**Mus musculus Art2b – T-cell ecto-ADP-ribosyltransferase 2**

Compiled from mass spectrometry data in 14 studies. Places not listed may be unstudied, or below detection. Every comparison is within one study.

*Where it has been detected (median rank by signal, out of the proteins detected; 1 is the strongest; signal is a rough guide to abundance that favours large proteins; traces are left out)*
CD8+ T cells	no. 1900 of 6500 (5 studies, 1700 to 4500)
naive CD8+ T cells	no. 2400 of 4700 (2 studies, 1600 to 3200)
naive CD4+ T cells	no. 2200 of 3800 (1 study)
CD4+ T cells	no. 3600 of 7200 (4 studies, 2300 to 4800)

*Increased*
spleen of C57BL/6J mice | 4 weeks vs 1 week of age | quantified only in 4 weeks (n=10)
spleen of C57BL/6J mice | 8 weeks vs 4 weeks of age | 1.6-fold (n=10)

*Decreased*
primary CD4+ T cells from mice transduced with an empty vector | CD3/CD28 activation for 24 h vs non-stimulated, empty vector | 5.4-fold (n=4)
primary CD4+ T cells from mice transduced with an empty vector | CD3/CD28 activation for 48 h vs non-stimulated, empty vector | quantified only in Control unstimulated (n=4)
CD8+ T cells from wild-type mice | Foxk1 knockout vs wild type, CD3/CD28 stimulation for 24 h | 1.9-fold (n=4)
CD8+ T cells from wild-type mice | CD3/CD28 stimulation for 48 h vs not stimulated, Foxk1 knockout | 8.9-fold (n=4)

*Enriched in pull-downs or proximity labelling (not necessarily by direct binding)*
streptavidin pull-downs of biotin-tagged proteins from OT-1 CD8+ T cells on DNA tension probe surfaces presenting pMHC N4 | lock-HRP conjugate vs unlinked lock and HRP mixture, on pMHC N4 probes | 7.1-fold (n=3)